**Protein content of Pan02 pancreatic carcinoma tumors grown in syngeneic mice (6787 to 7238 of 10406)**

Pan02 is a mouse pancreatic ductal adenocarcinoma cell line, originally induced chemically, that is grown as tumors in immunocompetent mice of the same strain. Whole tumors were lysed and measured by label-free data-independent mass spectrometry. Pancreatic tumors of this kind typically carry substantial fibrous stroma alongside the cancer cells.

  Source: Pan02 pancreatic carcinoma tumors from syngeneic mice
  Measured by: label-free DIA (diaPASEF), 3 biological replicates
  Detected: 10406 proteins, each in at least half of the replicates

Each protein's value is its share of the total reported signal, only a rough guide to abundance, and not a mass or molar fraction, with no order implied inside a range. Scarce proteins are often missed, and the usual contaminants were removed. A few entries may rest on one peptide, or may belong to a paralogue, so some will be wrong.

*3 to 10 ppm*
  Abcc5, ATP-binding cassette sub-family C member 5
  Abi2, Abl interactor 2
  Acan, Aggrecan core protein
  Acd, Adrenocortical dysplasia protein
  Acp3, Prostatic acid phosphatase
  Actr3b, Actin-related protein 3B
  Actr8, Actin-related protein 8
  Adat2, tRNA-specific adenosine deaminase 2
  Adgra2, Adhesion G protein-coupled receptor A2
  Adipor1, Adiponectin receptor protein 1
  Aen, Apoptosis-enhancing nuclease
  Ak6, Adenylate kinase isoenzyme 6
  Aldh1a1, Aldehyde dehydrogenase 1A1
  Alg13, UDP-N-acetylglucosamine transferase subunit ALG13
  Alg6, Dolichyl pyrophosphate Man9GlcNAc2 alpha-1,3-glucosyltransferase
  Alpl, Alkaline phosphatase, tissue-nonspecific isozyme
  Amot, Angiomotin
  Ap3m2, AP-3 complex subunit mu-2
  Ap4b1, AP-4 complex subunit beta-1
  Ap4e1, AP-4 complex subunit epsilon-1
  Apbb2, Amyloid beta precursor protein binding family B member 2
  Apob, Apolipoprotein B-100
  Aqp5, Aquaporin-5
  Arhgap12, Rho GTPase-activating protein 12
  Arid5b, AT-rich interactive domain-containing protein 5B
  Arl10, ADP-ribosylation factor-like protein 10
  Arl11, ADP-ribosylation factor-like protein 11
  Arpp19, cAMP-regulated phosphoprotein 19
  Art3, Ecto-ADP-ribosyltransferase 3
  Arvcf, Splicing regulator ARVCF
  Asb6, Ankyrin repeat and SOCS box protein 6
  Asic1, Acid-sensing ion channel 1
  Aspa, Aspartoacylase
  Asrgl1, Isoaspartyl peptidase/L-asparaginase
  Atg4c, Cysteine protease ATG4C
  Atxn1l, Ataxin-1-like
  B3GNT2, N-acetyllactosaminide beta-1,3-N-acetylglucosaminyltransferase 2
  Baiap2l1, BAR/IMD domain-containing adapter protein 2-like 1
  Baz2b, Bromodomain adjacent to zinc finger domain protein 2B
  Bcar3, Breast cancer anti-estrogen resistance protein 3 homolog
  Bcl2l11, Bcl-2-like protein 11
  Bcl9l, B-cell CLL/lymphoma 9-like protein
  Bloc1s2, Biogenesis of lysosome-related organelles complex 1 subunit 2
  Borcs7, BLOC-1-related complex subunit 7
  Brpf3, Bromodomain and PHD finger-containing protein 3
  C1qtnf1, Complement C1q tumor necrosis factor-related protein 1
  C2, Complement C2
  C2cd2l, Phospholipid transfer protein C2CD2L
  Cacnb2, Voltage-dependent L-type calcium channel subunit beta-2
  Camkk2, Calcium/calmodulin-dependent protein kinase kinase 2
  Casp2, Caspase-2
  Castor1, Cytosolic arginine sensor for mTORC1 subunit 1
  Cbx8, Chromobox protein homolog 8
  Ccdc80, Coiled-coil domain-containing protein 80
  Ccdc88c, Protein Daple
  Ccn2, CCN family member 2
  Ccnd1, G1/S-specific cyclin-D1
  Cd248, Endosialin
  Cd59a, CD59A glycoprotein
  Cdan1, Codanin-1
  Cdh15, Cadherin-15
  Cdk13, Cyclin-dependent kinase 13
  Cdk18, Cyclin-dependent kinase 18
  Cdk19, Cyclin-dependent kinase 19
  Cdk8, Cyclin-dependent kinase 8
  Cdyl, Chromodomain Y-like protein
  Cenpk, Centromere protein K
  Cercam, Inactive glycosyltransferase 25 family member 3
  Cgn, Cingulin
  Chac2, Putative glutathione-specific gamma-glutamylcyclotransferase 2
  Chic2, Cysteine-rich hydrophobic domain-containing protein 2
  Chml, Rab proteins geranylgeranyltransferase component A 2
  Cic, Protein capicua homolog
  Clasrp, CLK4-associating serine/arginine rich protein
  Clcn5, H(+)/Cl(-) exchange transporter 5
  Clk1, Dual specificity protein kinase CLK1
  Cln8, Protein CLN8
  Clock, Circadian locomoter output cycles protein kaput
  Clstn1, Calsyntenin-1
  Cmtm6, CKLF-like MARVEL transmembrane domain-containing protein 6
  Col16a1, Collagen alpha-1(XVI) chain
  Coq3, Ubiquinone biosynthesis O-methyltransferase, mitochondrial
  Cox11, Cytochrome c oxidase assembly protein COX11, mitochondrial
  Crabp1, Cellular retinoic acid-binding protein 1
  Crls1, Cardiolipin synthase (CMP-forming)
  Csnk1e, Casein kinase I isoform epsilon
  Ctso, Cathepsin O
  Cxcl10, C-X-C motif chemokine 10
  Dap, Death-associated protein 1
  Dcaf6, DDB1- and CUL4-associated factor 6
  Dcp1a, mRNA-decapping enzyme 1A
  Dcun1d2, DCN1-like protein 2
  Ddhd1, Phospholipase DDHD1
  Dennd1b, DENN domain-containing protein 1B
  Deup1, Deuterosome assembly protein 1
  Dis3l, DIS3-like exonuclease 1
  Dlg3, Disks large homolog 3
  Dlgap5, Disks large-associated protein 5
  Dnai4, Dynein axonemal intermediate chain 4
  Dok2, Docking protein 2
  Dop1b, Protein DOP1B
  Dpy19l4, Probable C-mannosyltransferase DPY19L4
  Dsp, Desmoplakin
  Dvl1, Segment polarity protein dishevelled homolog DVL-1
  Dvl3, Segment polarity protein dishevelled homolog DVL-3
  Dync2i2, Cytoplasmic dynein 2 intermediate chain 2
  Ecd, Protein ecdysoneless homolog
  Egln3, Prolyl hydroxylase EGLN3
  Ell, RNA polymerase II elongation factor ELL
  Emp2, Epithelial membrane protein 2
  Entpd6, Ectonucleoside triphosphate diphosphohydrolase 6
  Entpd7, Ectonucleoside triphosphate diphosphohydrolase 7
  Epb41l4b, Band 4.1-like protein 4B
  Epha6, Ephrin type-A receptor 6
  F13b, Coagulation factor XIII B chain
  Faah, Fatty-acid amide hydrolase 1
  Fam210b, Protein FAM210B, mitochondrial
  Fam32a, Protein FAM32A
  Fam76a, Protein FAM76A
  Fam83e, Protein FAM83E
  Fanci, Fanconi anemia group I protein homolog
  Fars2, Phenylalanine--tRNA ligase, mitochondrial
  Fbxo42, F-box only protein 42
  Fcn1, Ficolin-1
  Fggy, FGGY carbohydrate kinase domain-containing protein
  Fhad1, Forkhead-associated domain-containing protein 1
  Fkbpl, FK506-binding protein-like
  Flcn, Folliculin
  Fn3krp, Ketosamine-3-kinase
  Fra10ac1, Protein FRA10AC1 homolog
  Frmd6, FERM domain-containing protein 6
  Fyn, Tyrosine-protein kinase Fyn
  Gab2, GRB2-associated-binding protein 2
  Gatc, Glutamyl-tRNA(Gln) amidotransferase subunit C, mitochondrial
  Gcnt1, Beta-1,3-galactosyl-O-glycosyl-glycoprotein beta-1,6-N-acetylglucosaminyltransferase
  Ggta1, N-acetyllactosaminide alpha-1,3-galactosyltransferase
  Gid4, Glucose-induced degradation protein 4 homolog
  Gins1, DNA replication complex GINS protein PSF1
  Gipc2, PDZ domain-containing protein GIPC2
  Gna15, Guanine nucleotide-binding protein subunit alpha-15
  Gpatch8, G patch domain-containing protein 8
  Gpm6b, Neuronal membrane glycoprotein M6-b
  Gpn1, GPN-loop GTPase 1
  Grap2, GRB2-related adaptor protein 2
  Gstk1, Glutathione S-transferase kappa 1
  Gtpbp10, GTP-binding protein 10
  Gtpbp3, 5-taurinomethyluridine-[tRNA] synthase subunit GTPB3, mitochondrial
  H2ax, Histone H2AX
  Haghl, Hydroxyacylglutathione hydrolase-like protein
  Hbb-bh1, Hemoglobin subunit beta-H1
  Hebp2, Heme-binding protein 2
  Hexim2, Protein HEXIM2
  Hid1, Protein HID1
  Hif1an, Hypoxia-inducible factor 1-alpha inhibitor
  Hmgn2, Non-histone chromosomal protein HMG-17
  Hook2, Protein Hook homolog 2
  Hps3, BLOC-2 complex member HPS3
  Ift172, Intraflagellar transport protein 172 homolog
  Ift56, Intraflagellar transport protein 56
  Igf2bp3, Insulin-like growth factor 2 mRNA-binding protein 3
  Igfbp3, Insulin-like growth factor-binding protein 3
  Igkv9-120, Immunoglobulin kappa chain variable 9-120
  Igsf1, Immunoglobulin superfamily member 1
  Igsf6, Immunoglobulin superfamily member 6
  Il3ra, Interleukin-3 receptor subunit alpha
  Il4r, Interleukin-4 receptor subunit alpha
  Inhbb, Inhibin beta B chain
  Insig2, Insulin-induced gene 2 protein
  Ip6k1, Inositol hexakisphosphate kinase 1
  Irf9, Interferon regulatory factor 9
  Jak3, Tyrosine-protein kinase JAK3
  Kbtbd4, Kelch repeat and BTB domain-containing protein 4
  Kdm2b, Lysine-specific demethylase 2B
  Khdrbs3, KH domain-containing, RNA-binding, signal transduction-associated protein 3
  Kiaa1671, Uncharacterized protein KIAA1671
  Kif20a, Kinesin-like protein KIF20A
  Klhl40, Kelch-like protein 40
  Klra4, Killer cell lectin-like receptor 4
  Kptn, KICSTOR complex protein kaptin
  Kri1, Protein KRI1 homolog
  L1cam, Neural cell adhesion molecule L1
  L3hypdh, Trans-L-3-hydroxyproline dehydratase
  Lacc1, Purine nucleoside phosphorylase LACC1
  Lhfpl2, LHFPL tetraspan subfamily member 2 protein
  Lifr, Leukemia inhibitory factor receptor
  Lig4, DNA ligase 4
  Lpar1, Lysophosphatidic acid receptor 1
  Lpin1, Phosphatidate phosphatase LPIN1
  Lrp10, Low-density lipoprotein receptor-related protein 10
  Lrrc8e, Volume-regulated anion channel subunit LRRC8E
  Lrsam1, E3 ubiquitin-protein ligase LRSAM1
  LRWD1, Leucine-rich repeat and WD repeat-containing protein 1
  Lsm14a, Protein LSM14 homolog A
  Ly9, T-lymphocyte surface antigen Ly-9
  Lyplal1, Lysophospholipase-like protein 1
  Mafb, Transcription factor MafB
  Mamdc2, MAM domain-containing protein 2
  Map2k7, Dual specificity mitogen-activated protein kinase kinase 7
  Marf1, Meiosis regulator and mRNA stability factor 1
  Masp2, Mannan-binding lectin serine protease 2
  Mast4, Microtubule-associated serine/threonine-protein kinase 4
  Mblac1, Metallo-beta-lactamase domain-containing protein 1
  Mbnl3, Muscleblind-like protein 3
  Mbtd1, MBT domain-containing protein 1
  Mbtps1, Membrane-bound transcription factor site-1 protease
  Med11, Mediator of RNA polymerase II transcription subunit 11
  Med12, Mediator of RNA polymerase II transcription subunit 12
  Med6, Mediator of RNA polymerase II transcription subunit 6
  Med9, Mediator of RNA polymerase II transcription subunit 9
  Melk, Maternal embryonic leucine zipper kinase
  Metap1d, Methionine aminopeptidase 1D, mitochondrial
  Mettl5, rRNA N(6)-adenosine-methyltransferase METTL5
  Mettl6, tRNA N(3)-cytidine methyltransferase METTL6
  Mgat4a, Alpha-1,3-mannosyl-glycoprotein 4-beta-N-acetylglucosaminyltransferase A
  Mgat5, Alpha-1,6-mannosylglycoprotein 6-beta-N-acetylglucosaminyltransferase A
  Mif4gd, MIF4G domain-containing protein
  Mindy2, Ubiquitin carboxyl-terminal hydrolase MINDY-2
  Mpzl1, Myelin protein zero-like protein 1
  Mrps12, Small ribosomal subunit protein uS12m
  Msantd2, Myb/SANT-like DNA-binding domain-containing protein 2
  Mst1, Hepatocyte growth factor-like protein
  Mterf4, Transcription termination factor 4, mitochondrial
  Mtif3, Translation initiation factor IF-3, mitochondrial
  Mtmr1, Phosphatidylinositol-3-phosphate phosphatase MTMR1
  Mtmr10, Myotubularin-related protein 10
  Mug2, Murinoglobulin-2
  Mvk, Mevalonate kinase
  Myo10, Unconventional myosin-X
  Myo19, Unconventional myosin-XIX
  Naa38, N-alpha-acetyltransferase 38, NatC auxiliary subunit
  Ncapd3, Condensin-2 complex subunit D3
  Nepro, Nucleolus and neural progenitor protein
  Nexn, Nexilin
  Nf2, Merlin
  Nfkbia, NF-kappa-B inhibitor alpha
  Nfkbib, NF-kappa-B inhibitor beta
  Nfrkb, Nuclear factor related to kappa-B-binding protein
  Nhsl3, NHS-like protein 3
  Nkrf, NF-kappa-B-repressing factor
  Nr2c2ap, Nuclear receptor 2C2-associated protein
  Nrde2, Nuclear exosome regulator NRDE2
  Nsd3, Histone-lysine N-methyltransferase NSD3
  Nsmce1, Non-structural maintenance of chromosomes element 1 homolog
  Nsmce2, E3 SUMO-protein ligase NSE2
  Nudt7, Peroxisomal coenzyme A diphosphatase NUDT7
  Obi1, ORC ubiquitin ligase 1
  Ogfod1, Prolyl 3-hydroxylase OGFOD1
  Ogg1, N-glycosylase/DNA lyase
  Orc4, Origin recognition complex subunit 4
  Orc5, Origin recognition complex subunit 5
  Osbpl2, Oxysterol-binding protein-related protein 2
  Oscp1, Protein OSCP1
  Osgepl1, tRNA N6-adenosine threonylcarbamoyltransferase, mitochondrial
  P01804, Ig heavy chain V-III region HPC76
  P01878, Ig alpha chain C region
  P2ry13, P2Y purinoceptor 13
  P4ha3, Prolyl 4-hydroxylase subunit alpha-3
  Pabir1, P2R1A-PPP2R2A-interacting phosphatase regulator 1
  Palmd, Palmdelphin
  Pals1, Protein PALS1
  Pbx3, Pre-B-cell leukemia transcription factor 3
  Pde2a, cGMP-dependent 3',5'-cyclic phosphodiesterase
  Pdilt, Protein disulfide-isomerase-like protein of the testis
  Pdlim3, PDZ and LIM domain protein 3
  Pdpn, Podoplanin
  Peds1, Plasmanylethanolamine desaturase 1
  Pet100, Protein PET100 homolog, mitochondrial
  Pex10, Peroxisome biogenesis factor 10
  Pex11g, Peroxisomal membrane protein 11C
  Pex26, Peroxisome assembly protein 26
  Pfkfb1, 6-phosphofructo-2-kinase/fructose-2,6-bisphosphatase 1
  Phka1, Phosphorylase b kinase regulatory subunit alpha, skeletal muscle isoform
  Phka2, Phosphorylase b kinase regulatory subunit alpha, liver isoform
  Phospho1, Phosphoethanolamine/phosphocholine phosphatase
  Phrf1, PHD and RING finger domain-containing protein 1
  Pias1, E3 SUMO-protein ligase PIAS1
  Pigh, Phosphatidylinositol N-acetylglucosaminyltransferase subunit H
  Pik3ap1, Phosphoinositide 3-kinase adapter protein 1
  Pkhd1l1, Fibrocystin-L
  Plekhh3, Pleckstrin homology domain-containing family H member 3
  Plekho1, Pleckstrin homology domain-containing family O member 1
  Plxnb1, Plexin-B1
  Pmm1, Phosphomannomutase 1
  Pole2, DNA polymerase epsilon subunit 2
  Polr2m, DNA-directed RNA polymerase II subunit GRINL1A
  Polr3d, DNA-directed RNA polymerase III subunit RPC4
  Polr3h, DNA-directed RNA polymerase III subunit RPC8
  Pomt1, Protein O-mannosyl-transferase 1
  Pomt2, Protein O-mannosyl-transferase 2
  Pou2f1, POU domain, class 2, transcription factor 1
  Ppp1r2, Protein phosphatase inhibitor 2
  Prkx, cAMP-dependent protein kinase catalytic subunit PRKX
  Prmt9, Protein arginine N-methyltransferase 9
  Prom1, Prominin-1
  Prpf18, Pre-mRNA-splicing factor 18
  Psmg3, Proteasome assembly chaperone 3
  Pstpip2, Proline-serine-threonine phosphatase-interacting protein 2
  Ptprm, Receptor-type tyrosine-protein phosphatase mu
  Pxylp1, 2-phosphoxylose phosphatase 1
  Q3TEI4, Uncharacterized protein C15orf39 homolog
  Q3TTL0, Uncharacterized protein C3orf38 homolog
  Q5XFZ0, UPF0711 protein C18orf21 homolog
  Q8BWG4, Uncharacterized protein KIAA1755 homolog
  Rab7b, Ras-related protein Rab-7b
  Raet1a, Retinoic acid early-inducible protein 1-alpha
  Rap1gap2, Rap1 GTPase-activating protein 2
  Rara, Retinoic acid receptor alpha
  Rarb, Retinoic acid receptor beta
  Rassf1, Ras association domain-containing protein 1
  Rassf5, Ras association domain-containing protein 5
  Rbl1, Retinoblastoma-like protein 1
  Rbmx, RNA-binding motif protein, X chromosome
  Rbpms2, RNA-binding protein with multiple splicing 2
  Rc3h1, Roquin-1
  Retnlg, Resistin-like gamma
  Rfx3, Transcription factor RFX3
  Rgl2, Ral guanine nucleotide dissociation stimulator-like 2
  Riok1, Serine/threonine-protein kinase RIO1
  Rlig1, RNA ligase 1
  Rmnd1, Required for meiotic nuclear division protein 1 homolog
  Rnaseh1, Ribonuclease H1
  Rnf11, RING finger protein 11
  Rnf139, E3 ubiquitin-protein ligase RNF139
  Rnf157, E3 ubiquitin ligase Rnf157
  Rnf181, E3 ubiquitin-protein ligase RNF181
  Ropn1l, Ropporin-1-like protein
  Rpp21, Ribonuclease P protein subunit p21
  Rsad2, S-adenosylmethionine-dependent nucleotide dehydratase RSAD2
  Rsbn1, Lysine-specific demethylase 9
  Rsrc1, Serine/Arginine-related protein 53
  Rttn, Rotatin
  S1pr1, Sphingosine 1-phosphate receptor 1
  Sav1, Protein salvador homolog 1
  Saysd1, SAYSvFN domain-containing protein 1
  Scap, Sterol regulatory element-binding protein cleavage-activating protein
  Scd1, Acyl-CoA desaturase 1
  Sco1, Protein SCO1 homolog, mitochondrial
  Sephs2, Selenide, water dikinase 2
  Sfrp1, Secreted frizzled-related protein 1
  Sgk3, Serine/threonine-protein kinase Sgk3
  Sh2b2, SH2B adapter protein 2
  Sike1, Suppressor of IKBKE 1
  Sirt6, NAD-dependent protein deacylase sirtuin-6
  Skt, Sickle tail protein
  Slc16a13, Monocarboxylate transporter 13
  Slc27a3, Long-chain fatty acid transport protein 3
  Slc31a2, Protein SLC31A2
  Slc35a3, UDP-N-acetylglucosamine transporter
  Slc35a5, UDP-sugar transporter protein SLC35A5
  Slc41a1, Solute carrier family 41 member 1
  Slc67a1, Solute carrier family 22 member 18
  Slc7a6, Y+L amino acid transporter 2
  Slc7a7, Y+L amino acid transporter 1
  Slu7, Pre-mRNA-splicing factor SLU7
  Slx9, Ribosome biogenesis protein SLX9 homolog
  Smim14, Small integral membrane protein 14
  Smurf2, E3 ubiquitin-protein ligase SMURF2
  Sned1, Sushi, nidogen and EGF-like domain-containing protein 1
  Snrk, SNF-related serine/threonine-protein kinase
  Snx11, Sorting nexin-11
  Snx21, Sorting nexin-21
  Sos2, Son of sevenless homolog 2
  Spata13, Spermatogenesis-associated protein 13
  Spc24, Kinetochore protein Spc24
  Spen, Msx2-interacting protein
  Spon2, Spondin-2
  Ssbp2, Single-stranded DNA-binding protein 2
  Ssc5d, Soluble scavenger receptor cysteine-rich domain-containing protein SSC5D
  Stard7, StAR-related lipid transfer protein 7, mitochondrial
  Stk11ip, Serine/threonine-protein kinase 11-interacting protein
  Stk16, Serine/threonine-protein kinase 16
  Suco, SUN domain-containing ossification factor
  Susd2, Sushi domain-containing protein 2
  Svep1, Sushi, von Willebrand factor type A, EGF and pentraxin domain-containing protein 1
  Synj2, Synaptojanin-2
  Synpo2, Synaptopodin-2
  Tango2, Transport and Golgi organization 2 homolog
  Tango6, Transport and Golgi organization protein 6 homolog
  Tcp11l1, T-complex protein 11-like protein 1
  Tdg, G/T mismatch-specific thymine DNA glycosylase
  Thap11, THAP domain-containing protein 11
  Tlk1, Serine/threonine-protein kinase tousled-like 1
  Tm2d2, TM2 domain-containing protein 2
  Tma16, Translation machinery-associated protein 16
  Tmem107, Transmembrane protein 107
  Tmem129, E3 ubiquitin-protein ligase TM129
  Tmem138, Transmembrane protein 138
  Tmem222, Transmembrane protein 222
  Tmem237, Transmembrane protein 237
  Tmem35b, Transmembrane protein 35B
  Tmem39b, Transmembrane protein 39B
  Tmem68, DGAT1/2-independent enzyme synthesizing storage lipids
  Tmem88, Transmembrane protein 88
  Tmem9, Proton-transporting V-type ATPase complex assembly regulator TMEM9
  Tnfsf9, Tumor necrosis factor ligand superfamily member 9
  Tnk2, Activated CDC42 kinase 1
  Tnn, Tenascin-N
  Tnnc1, Troponin C, slow skeletal and cardiac muscles
  Tnnt2, Troponin T, cardiac muscle
  Tor2a, Torsin-2A
  Tox4, TOX high mobility group box family member 4
  Tp53, Cellular tumor antigen p53
  Traf6, TNF receptor-associated factor 6
  Trafd1, TRAF-type zinc finger domain-containing protein 1
  Trarg1, Trafficking regulator of GLUT4 1
  Trim26, Tripartite motif-containing protein 26
  Trim27, Zinc finger protein RFP
  Trim31, E3 ubiquitin-protein ligase TRIM31
  Trip4, Activating signal cointegrator 1
  Trub1, Pseudouridylate synthase TRUB1
  Tsen54, tRNA-splicing endonuclease subunit Sen54
  Tstd3, Thiosulfate sulfurtransferase/rhodanese-like domain-containing protein 3
  Ttc19, Tetratricopeptide repeat protein 19, mitochondrial
  Ttc39c, Tetratricopeptide repeat protein 39C
  Ttk, Dual specificity protein kinase TTK
  Ttyh3, Protein tweety homolog 3
  Twist2, Twist-related protein 2
  Ube2s, Ubiquitin-conjugating enzyme E2 S
  Ube3b, Ubiquitin-protein ligase E3B
  Uchl1, Ubiquitin carboxyl-terminal hydrolase isozyme L1
  Usp38, Ubiquitin carboxyl-terminal hydrolase 38
  Utp14b, U3 small nucleolar RNA-associated protein 14 homolog B
  Vasn, Vasorin
  Vill, Villin-like protein
  Vma12, Vacuolar ATPase assembly protein VMA12
  Vmac, Vimentin-type intermediate filament-associated coiled-coil protein
  Vnn3, Vascular non-inflammatory molecule 3
  Wdr59, GATOR2 complex protein WDR59
  Wdr73, Integrator complex assembly factor WDR73
  Wnt10a, Protein Wnt-10a
  Wwp2, NEDD4-like E3 ubiquitin-protein ligase WWP2
  Xiap, E3 ubiquitin-protein ligase XIAP
  Xpc, DNA repair protein complementing XP-C cells homolog
  Xpr1, Solute carrier family 53 member 1
  Yeats2, YEATS domain-containing protein 2
  Yipf1, Protein YIPF1
  Ythdc2, 3'-5' RNA helicase YTHDC2
  Zbtb33, Transcriptional regulator Kaiso
  Zcchc17, Zinc finger CCHC domain-containing protein 17
  Zdhhc3, Palmitoyltransferase ZDHHC3
  Zfand1, AN1-type zinc finger protein 1
  Zhx3, Zinc fingers and homeoboxes protein 3
  Zmym3, Zinc finger MYM-type protein 3
  Znf318, Zinc finger protein 318
  Znf431, Zinc finger protein 431
  Znf507, Zinc finger protein 507
  Znf511, Zinc finger protein 511
  Znf516, Zinc finger protein 516
  Znf687, Zinc finger protein 687
  Znf692, Zinc finger protein 692
  Znf740, Zinc finger protein 740
  Zranb2, Zinc finger Ran-binding domain-containing protein 2